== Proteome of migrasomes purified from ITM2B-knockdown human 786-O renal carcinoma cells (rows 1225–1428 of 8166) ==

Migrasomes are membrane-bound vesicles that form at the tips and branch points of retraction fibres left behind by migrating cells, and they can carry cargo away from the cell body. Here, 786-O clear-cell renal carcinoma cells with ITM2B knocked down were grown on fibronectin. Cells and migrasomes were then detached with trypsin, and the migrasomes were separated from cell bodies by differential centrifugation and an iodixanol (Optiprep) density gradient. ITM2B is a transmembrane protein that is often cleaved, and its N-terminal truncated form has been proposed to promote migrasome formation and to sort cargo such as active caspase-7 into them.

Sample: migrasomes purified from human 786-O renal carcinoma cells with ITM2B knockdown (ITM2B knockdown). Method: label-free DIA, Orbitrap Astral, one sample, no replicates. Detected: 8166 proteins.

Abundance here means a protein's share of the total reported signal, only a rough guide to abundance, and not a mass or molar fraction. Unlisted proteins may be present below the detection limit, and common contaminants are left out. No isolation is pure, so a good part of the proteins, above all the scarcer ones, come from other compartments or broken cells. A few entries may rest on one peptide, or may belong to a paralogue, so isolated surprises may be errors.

- GMPS (GMP synthase [glutamine-hydrolyzing]) | 120 ppm, annotated in: cytoplasm and cytosol
- ANLN (Anillin) | 120 ppm, annotated in: nucleus and cytoplasm
- PDCD6IP (Programmed cell death 6-interacting protein) | 120 ppm, annotated in: cytoplasm and cytosol
- MTCH1 (Mitochondrial carrier homolog 1) | 120 ppm, annotated in: mitochondrion
- ALDH1A3 (Retinaldehyde dehydrogenase 3) | 120 ppm, annotated in: cytoplasm
- ITGA5 (Integrin alpha-5) | 120 ppm, annotated in: cell membrane and cell junction
- VPS35 (Vacuolar protein sorting-associated protein 35) | 120 ppm, annotated in: cytoplasm and membrane
- BLVRA (Biliverdin reductase A) | 120 ppm, annotated in: cytoplasm and cytosol
- TM9SF2 (Transmembrane 9 superfamily member 2) | 120 ppm, annotated in: endosome membrane and Golgi
- MRPL14 (Large ribosomal subunit protein uL14m) | 120 ppm, annotated in: mitochondrion
- TBRG4 (FAST kinase domain-containing protein 4) | 120 ppm, annotated in: mitochondrion
- AIP (AH receptor-interacting protein) | 120 ppm, annotated in: cytoplasm
- TUBB2A (Tubulin beta-2A chain) | 120 ppm, annotated in: cytoplasm and cytoskeleton
- CSNK2A2 (Casein kinase II subunit alpha') | 120 ppm, annotated in: nucleus and cytoplasm
- SERPINB1 (Leukocyte elastase inhibitor) | 120 ppm, annotated in: secreted and cytoplasm
- DYNLRB1 (Dynein light chain roadblock-type 1) | 120 ppm, annotated in: cytoplasm and cytoskeleton
- TGFBI (Transforming growth factor-beta-induced protein ig-h3) | 120 ppm, annotated in: secreted and extracellular space
- EMC3 (ER membrane protein complex subunit 3) | 120 ppm, annotated in: endoplasmic reticulum
- CLPP (ATP-dependent Clp protease proteolytic subunit, mitochondrial) | 110 ppm, annotated in: mitochondrion
- ATIC (Bifunctional purine biosynthesis protein ATIC) | 110 ppm, annotated in: cytoplasm and cytosol
- ROMO1 (Reactive oxygen species modulator 1) | 110 ppm, annotated in: mitochondrion
- PARVA (Alpha-parvin) | 110 ppm, annotated in: cell junction and focal adhesion
- DIABLO (Diablo IAP-binding mitochondrial protein) | 110 ppm, annotated in: mitochondrion and cytoplasm
- AARS1 (Alanine--tRNA ligase, cytoplasmic) | 110 ppm, annotated in: cytoplasm and nucleus
- DDB1 (DNA damage-binding protein 1) | 110 ppm, annotated in: cytoplasm and nucleus
- EIF3G (Eukaryotic translation initiation factor 3 subunit G) | 110 ppm, annotated in: cytoplasm and nucleus
- MRPL37 (Large ribosomal subunit protein mL37) | 110 ppm, annotated in: mitochondrion
- SRSF5 (Serine/arginine-rich splicing factor 5) | 110 ppm, annotated in: nucleus
- DLG1 (Disks large homolog 1) | 110 ppm, annotated in: cell membrane and basolateral cell membrane
- SLC6A6 (Sodium- and chloride-dependent taurine transporter) | 110 ppm, annotated in: cell membrane
- CNP (2',3'-cyclic-nucleotide 3'-phosphodiesterase) | 110 ppm, annotated in: membrane and melanosome
- NDUFB5 (NADH dehydrogenase [ubiquinone] 1 beta subcomplex subunit 5, mitochondrial) | 110 ppm, annotated in: mitochondrion
- PFN2 (Profilin-2) | 110 ppm, annotated in: cytoplasm and cytoskeleton
- PLD1 (Phospholipase D1) | 110 ppm, annotated in: cytoplasm and perinuclear region
- ELOB (Elongin-B) | 110 ppm, annotated in: nucleus
- EIF5B (Eukaryotic translation initiation factor 5B) | 110 ppm, annotated in: cytoplasm
- HEBP1 (Heme-binding protein 1) | 110 ppm, annotated in: cytoplasm
- NDUFS2 (NADH dehydrogenase [ubiquinone] iron-sulfur protein 2, mitochondrial) | 110 ppm, annotated in: mitochondrion
- CD276 (CD276 antigen) | 110 ppm, annotated in: membrane
- MYO5A (Unconventional myosin-Va) | 110 ppm
- CAND1 (Cullin-associated NEDD8-dissociated protein 1) | 110 ppm, annotated in: cytoplasm and nucleus
- EMC7 (Endoplasmic reticulum membrane protein complex subunit 7) | 110 ppm, annotated in: endoplasmic reticulum
- GSN (Gelsolin) | 110 ppm, annotated in: cytoplasm and cytoskeleton
- CDK6 (Cyclin-dependent kinase 6) | 110 ppm, annotated in: cytoplasm and nucleus
- MRPL49 (Large ribosomal subunit protein mL49) | 110 ppm, annotated in: mitochondrion
- OXSR1 (Serine/threonine-protein kinase OSR1) | 110 ppm, annotated in: cytoplasm
- PSMC4 (26S proteasome regulatory subunit 6B) | 110 ppm, annotated in: cytoplasm and nucleus
- PSMD14 (26S proteasome non-ATPase regulatory subunit 14) | 110 ppm
- MPZL1 (Myelin protein zero-like protein 1) | 110 ppm, annotated in: membrane
- TAX1BP3 (Tax1-binding protein 3) | 110 ppm, annotated in: cytoplasm and nucleus
- HDHD5 (Haloacid dehalogenase-like hydrolase domain-containing 5) | 110 ppm
- NDUFB3 (NADH dehydrogenase [ubiquinone] 1 beta subcomplex subunit 3) | 110 ppm, annotated in: mitochondrion
- MTHFD1L (Monofunctional C1-tetrahydrofolate synthase, mitochondrial) | 110 ppm, annotated in: mitochondrion
- TPD52L2 (Tumor protein D54) | 110 ppm
- SRP54 (Signal recognition particle subunit SRP54) | 110 ppm, annotated in: nucleus and cytoplasm
- NFU1 (NFU1 iron-sulfur cluster scaffold homolog, mitochondrial) | 110 ppm, annotated in: mitochondrion and cytoplasm
- DHX15 (ATP-dependent RNA helicase DHX15) | 110 ppm, annotated in: nucleus and nucleolus
- ILVBL (2-hydroxyacyl-CoA lyase 2) | 110 ppm, annotated in: endoplasmic reticulum
- SHMT1 (Serine hydroxymethyltransferase, cytosolic) | 110 ppm, annotated in: cytoplasm
- SNRPGP15/SNRPG (Putative small nuclear ribonucleoprotein G-like protein 15) | 110 ppm, annotated in: nucleus
- RPIA (Ribose-5-phosphate isomerase) | 110 ppm
- ATP6V1G1 (V-type proton ATPase subunit G 1) | 110 ppm, annotated in: apical cell membrane
- CTSZ (Cathepsin Z) | 110 ppm, annotated in: lysosome
- MRPL44 (Large ribosomal subunit protein mL44) | 110 ppm, annotated in: mitochondrion
- LRRFIP2 (Leucine-rich repeat flightless-interacting protein 2) | 110 ppm
- SEC62 (Translocation protein SEC62) | 110 ppm, annotated in: endoplasmic reticulum
- POR (NADPH--cytochrome P450 reductase) | 110 ppm, annotated in: endoplasmic reticulum
- RNPEP (Aminopeptidase B) | 110 ppm, annotated in: secreted
- LRPAP1 (Alpha-2-macroglobulin receptor-associated protein) | 110 ppm, annotated in: rough endoplasmic reticulum lumen and endoplasmic reticulum
- MRPS2 (Small ribosomal subunit protein uS2m) | 110 ppm, annotated in: mitochondrion
- PAIP1 (Polyadenylate-binding protein-interacting protein 1) | 110 ppm, annotated in: cytoplasm
- S100A13 (Protein S100-A13) | 110 ppm, annotated in: cytoplasm and secreted
- TMED4 (Transmembrane emp24 domain-containing protein 4) | 110 ppm, annotated in: endoplasmic reticulum
- TMEM167A (Protein kish-A) | 110 ppm, annotated in: Golgi
- GCLM (Glutamate--cysteine ligase regulatory subunit) | 110 ppm
- POLD1 (DNA polymerase delta catalytic subunit) | 110 ppm, annotated in: nucleus
- SF3B1 (Splicing factor 3B subunit 1) | 110 ppm, annotated in: nucleus
- UTRN (Utrophin) | 110 ppm, annotated in: postsynaptic cell membrane and cytoplasm
- BPNT2 (Golgi-resident adenosine 3',5'-bisphosphate 3'-phosphatase) | 110 ppm, annotated in: Golgi
- ACAT2 (Acetyl-CoA acetyltransferase, cytosolic) | 110 ppm, annotated in: cytoplasm and cytosol
- MCFD2 (Multiple coagulation factor deficiency protein 2) | 110 ppm, annotated in: endoplasmic reticulum and Golgi
- MTR (Methionine synthase) | 110 ppm, annotated in: cytoplasm
- SLC43A3 (Equilibrative nucleobase transporter 1) | 110 ppm, annotated in: basolateral cell membrane
- TM4SF1 (Transmembrane 4 L6 family member 1) | 110 ppm, annotated in: membrane
- ACO1 (Cytoplasmic aconitate hydratase) | 110 ppm, annotated in: cytoplasm and cytosol
- HMGCS1 (Hydroxymethylglutaryl-CoA synthase, cytoplasmic) | 110 ppm, annotated in: cytoplasm
- PMM2 (Phosphomannomutase 2) | 110 ppm, annotated in: cytoplasm
- DST (Dystonin) | 110 ppm, annotated in: cytoplasm and cytoskeleton
- SCAMP3 (Secretory carrier-associated membrane protein 3) | 110 ppm, annotated in: membrane
- TCERG1 (Transcription elongation regulator 1) | 110 ppm, annotated in: nucleus
- CD58 (Lymphocyte function-associated antigen 3) | 110 ppm, annotated in: cell membrane
- SCRN1 (Secernin-1) | 110 ppm, annotated in: cytoplasm
- KIF20A (Kinesin-like protein KIF20A) | 110 ppm, annotated in: Golgi and cytoplasm
- CPNE1 (Copine-1) | 110 ppm, annotated in: nucleus and cytoplasm
- AHCYL1 (S-adenosylhomocysteine hydrolase-like protein 1) | 110 ppm, annotated in: endoplasmic reticulum and cytoplasm
- PEPD (Xaa-Pro dipeptidase) | 110 ppm
- HARS2 (Histidine--tRNA ligase, mitochondrial) | 110 ppm, annotated in: mitochondrion
- DHX30 (ATP-dependent RNA helicase DHX30) | 110 ppm, annotated in: cytoplasm and mitochondrion
- MRPL22 (Large ribosomal subunit protein uL22m) | 110 ppm, annotated in: mitochondrion
- MMS19 (MMS19 nucleotide excision repair protein homolog) | 110 ppm, annotated in: nucleus and cytoplasm
- CCDC134 (Coiled-coil domain-containing protein 134) | 110 ppm, annotated in: endoplasmic reticulum and secreted
- USF2 (Upstream stimulatory factor 2) | 110 ppm, annotated in: nucleus
- SGPL1 (Sphingosine-1-phosphate lyase 1) | 110 ppm, annotated in: endoplasmic reticulum
- NRP2 (Neuropilin-2) | 110 ppm, annotated in: membrane and secreted
- TMEM165 (Putative divalent cation/proton antiporter TMEM165) | 100 ppm, annotated in: Golgi
- COPS4 (COP9 signalosome complex subunit 4) | 100 ppm, annotated in: cytoplasm and nucleus
- SLC38A5 (Sodium-coupled neutral amino acid transporter 5) | 100 ppm, annotated in: cell membrane
- DARS2 (Aspartate--tRNA ligase, mitochondrial) | 100 ppm, annotated in: mitochondrion
- SRPK1 (SRSF protein kinase 1) | 100 ppm, annotated in: cytoplasm and nucleus
- HNRNPA1 (Heterogeneous nuclear ribonucleoprotein A1) | 100 ppm, annotated in: nucleus and cytoplasm
- CYFIP1 (Cytoplasmic FMR1-interacting protein 1) | 100 ppm, annotated in: cytoplasm and perinuclear region
- OLA1 (Obg-like ATPase 1) | 100 ppm, annotated in: cytoplasm and nucleus
- TAP1 (Antigen peptide transporter 1) | 100 ppm, annotated in: endoplasmic reticulum
- G3BP1 (Ras GTPase-activating protein-binding protein 1) | 100 ppm, annotated in: cytoplasm and cytosol
- THBS1 (Thrombospondin-1) | 100 ppm, annotated in: secreted and cell surface
- SF3A1 (Splicing factor 3A subunit 1) | 100 ppm, annotated in: nucleus
- PARP1 (Poly [ADP-ribose] polymerase 1) | 100 ppm, annotated in: chromosome and nucleus
- RAB34 (Ras-related protein Rab-34) | 100 ppm, annotated in: cytoplasm and Golgi
- TMEM65 (Transmembrane protein 65) | 100 ppm, annotated in: cell membrane and mitochondrion
- CDK1 (Cyclin-dependent kinase 1) | 100 ppm, annotated in: nucleus and cytoplasm
- ACP1 (Low molecular weight phosphotyrosine protein phosphatase) | 100 ppm, annotated in: cytoplasm
- GGH (Gamma-glutamyl hydrolase) | 100 ppm, annotated in: secreted and extracellular space
- BAG3 (BAG family molecular chaperone regulator 3) | 100 ppm, annotated in: nucleus and cytoplasm
- NAA15 (N-alpha-acetyltransferase 15, NatA auxiliary subunit) | 100 ppm, annotated in: cytoplasm and nucleus
- CLUH (Clustered mitochondria protein homolog) | 100 ppm, annotated in: cytoplasm and cytoplasmic granule
- WDR75 (WD repeat-containing protein 75) | 100 ppm, annotated in: nucleus and nucleolus
- SRP14 (Signal recognition particle 14 kDa protein) | 100 ppm, annotated in: cytoplasm
- SHCBP1 (SHC SH2 domain-binding protein 1) | 100 ppm, annotated in: midbody and cytoplasm
- MATR3 (Matrin-3) | 100 ppm, annotated in: nucleus
- PSME3 (Proteasome activator complex subunit 3) | 100 ppm, annotated in: nucleus and cytoplasm
- TBCB (Tubulin-folding cofactor B) | 100 ppm, annotated in: cytoplasm and cytoskeleton
- MRPL50 (Large ribosomal subunit protein mL50) | 100 ppm, annotated in: mitochondrion
- STOML2 (Stomatin-like protein 2, mitochondrial) | 100 ppm, annotated in: cell membrane and mitochondrion
- CD40 (Tumor necrosis factor receptor superfamily member 5) | 100 ppm, annotated in: cell membrane and secreted
- RNF114 (E3 ubiquitin-protein ligase RNF114) | 100 ppm, annotated in: cytoplasm and nucleus
- APOO (MICOS complex subunit MIC26) | 100 ppm, annotated in: mitochondrion and secreted
- COX6C (Cytochrome c oxidase subunit 6C) | 100 ppm, annotated in: mitochondrion
- NAA50 (N-alpha-acetyltransferase 50) | 100 ppm, annotated in: cytoplasm and nucleus
- HNRNPA0 (Heterogeneous nuclear ribonucleoprotein A0) | 100 ppm, annotated in: nucleus
- UQCRFS1 (Cytochrome b-c1 complex subunit Rieske, mitochondrial) | 100 ppm, annotated in: mitochondrion
- NCAPG (Condensin complex subunit 3) | 100 ppm, annotated in: nucleus and cytoplasm
- PIGT (GPI-anchor transamidase component PIGT) | 100 ppm, annotated in: endoplasmic reticulum
- ITGA2 (Integrin alpha-2) | 100 ppm, annotated in: membrane
- CXADR (Coxsackievirus and adenovirus receptor) | 100 ppm, annotated in: cell membrane and basolateral cell membrane
- CYRIB (CYFIP-related Rac1 interactor B) | 100 ppm, annotated in: membrane and mitochondrion
- COPZ1 (Coatomer subunit zeta-1) | 100 ppm, annotated in: cytoplasm and Golgi
- LUZP1 (Leucine zipper protein 1) | 100 ppm, annotated in: cytoplasm and cytoskeleton
- RBMX (RNA-binding motif protein, X chromosome) | 100 ppm, annotated in: nucleus
- SNX6 (Sorting nexin-6) | 100 ppm, annotated in: early endosome and early endosome membrane
- MRPL17 (Large ribosomal subunit protein bL17m) | 100 ppm, annotated in: mitochondrion
- DNAJC9 (DnaJ homolog subfamily C member 9) | 100 ppm, annotated in: nucleus and cytoplasm
- MRPL46 (Large ribosomal subunit protein mL46) | 100 ppm, annotated in: mitochondrion
- COLEC10 (Collectin-10) | 100 ppm, annotated in: secreted and Golgi
- NAGK (N-acetyl-D-glucosamine kinase) | 100 ppm
- PPME1 (Protein phosphatase methylesterase 1) | 100 ppm
- GET3 (ATPase GET3) | 100 ppm, annotated in: cytoplasm and endoplasmic reticulum
- ACBD6 (Acyl-CoA-binding domain-containing protein 6) | 100 ppm, annotated in: cytoplasm and nucleus
- COPS6 (COP9 signalosome complex subunit 6) | 100 ppm, annotated in: nucleus and cytoplasm
- NRBF2 (Nuclear receptor-binding factor 2) | 100 ppm, annotated in: nucleus and cytoplasm
- UBR4 (E3 ubiquitin-protein ligase UBR4) | 100 ppm, annotated in: cytoplasm and cytoskeleton
- PLCH1 (1-phosphatidylinositol 4,5-bisphosphate phosphodiesterase eta-1) | 100 ppm, annotated in: cytoplasm and membrane
- PDIA5 (Protein disulfide-isomerase A5) | 100 ppm, annotated in: endoplasmic reticulum
- NSUN2 (RNA cytosine C(5)-methyltransferase NSUN2) | 99 ppm, annotated in: nucleus and nucleolus
- SNRPF (Small nuclear ribonucleoprotein F) | 99 ppm, annotated in: cytoplasm and cytosol
- DPY19L1 (Protein C-mannosyl-transferase DPY19L1) | 99 ppm, annotated in: endoplasmic reticulum
- TYMS (Thymidylate synthase) | 99 ppm, annotated in: nucleus and cytoplasm
- PGM1 (Phosphoglucomutase-1) | 99 ppm, annotated in: cytoplasm
- PTPN14 (Tyrosine-protein phosphatase non-receptor type 14) | 98 ppm, annotated in: cytoplasm and cytoskeleton
- ABCB10 (ATP-binding cassette sub-family B member 10, mitochondrial) | 98 ppm, annotated in: mitochondrion
- MT-ND1 (NADH-ubiquinone oxidoreductase chain 1) | 98 ppm, annotated in: mitochondrion
- NUCB1 (Nucleobindin-1) | 98 ppm, annotated in: Golgi and cytoplasm
- ATOX1 (Copper transport protein ATOX1) | 98 ppm
- ARL8B (ADP-ribosylation factor-like protein 8B) | 98 ppm, annotated in: late endosome membrane and lysosome
- MRPL3 (Large ribosomal subunit protein uL3m) | 98 ppm, annotated in: mitochondrion
- RAP1GDS1 (Rap1 GTPase-GDP dissociation stimulator 1) | 98 ppm, annotated in: cytoplasm and cytosol
- PDE12 (2',5'-phosphodiesterase 12) | 98 ppm, annotated in: mitochondrion
- HACD2 (Very-long-chain (3R)-3-hydroxyacyl-CoA dehydratase 2) | 98 ppm, annotated in: endoplasmic reticulum
- UQCC2 (Ubiquinol-cytochrome c reductase complex assembly factor 2) | 97 ppm, annotated in: mitochondrion
- IQGAP3 (Ras GTPase-activating-like protein IQGAP3) | 97 ppm
- ABR (Active breakpoint cluster region-related protein) | 97 ppm, annotated in: cell projection and dendritic spine
- ACAA1 (3-ketoacyl-CoA thiolase, peroxisomal) | 97 ppm, annotated in: peroxisome
- TMEM258 (Dolichyl-diphosphooligosaccharide--protein glycosyltransferase subunit TMEM258) | 97 ppm, annotated in: membrane and endoplasmic reticulum
- MFSD10 (Major facilitator superfamily domain-containing protein 10) | 97 ppm, annotated in: nucleus and cell membrane
- MIX23 (Protein MIX23) | 97 ppm
- PUS7 (Pseudouridylate synthase 7 homolog) | 97 ppm, annotated in: nucleus
- RAB6A (Ras-related protein Rab-6A) | 97 ppm, annotated in: Golgi and cytoplasmic vesicle
- FASTKD2 (FAST kinase domain-containing protein 2, mitochondrial) | 97 ppm, annotated in: mitochondrion
- PDCD6 (Programmed cell death protein 6) | 97 ppm, annotated in: endoplasmic reticulum and cytoplasmic vesicle
- SSB (Lupus La protein) | 97 ppm, annotated in: nucleus
- ALYREF (THO complex subunit 4) | 97 ppm, annotated in: nucleus and cytoplasm
- NUP85 (Nuclear pore complex protein Nup85) | 96 ppm, annotated in: nucleus and nuclear pore complex
- PPIL4 (Peptidyl-prolyl cis-trans isomerase-like 4) | 96 ppm, annotated in: nucleus
- PRKAR1A (cAMP-dependent protein kinase type I-alpha regulatory subunit) | 96 ppm, annotated in: cell membrane
- PHPT1 (14 kDa phosphohistidine phosphatase) | 96 ppm, annotated in: cytoplasm
- MRPL23 (Large ribosomal subunit protein uL23m) | 96 ppm, annotated in: mitochondrion
- ISY1 (Pre-mRNA-splicing factor ISY1 homolog) | 96 ppm, annotated in: nucleus
- DNPEP (Aspartyl aminopeptidase) | 96 ppm, annotated in: cytoplasm
- AHSA1 (Activator of 90 kDa heat shock protein ATPase homolog 1) | 96 ppm, annotated in: cytoplasm and cytosol
- SPNS2 (Sphingosine-1-phosphate transporter SPNS2) | 96 ppm, annotated in: cell membrane and endosome membrane
- TRIM28 (Transcription intermediary factor 1-beta) | 96 ppm, annotated in: nucleus
- ACAD9 (Complex I assembly factor ACAD9, mitochondrial) | 96 ppm, annotated in: mitochondrion
- SFXN3 (Sideroflexin-3) | 96 ppm, annotated in: mitochondrion
- ARHGAP35 (Rho GTPase-activating protein 35) | 96 ppm, annotated in: cytoplasm and cytoskeleton
- RPL8 (Large ribosomal subunit protein uL2) | 96 ppm, annotated in: cytoplasm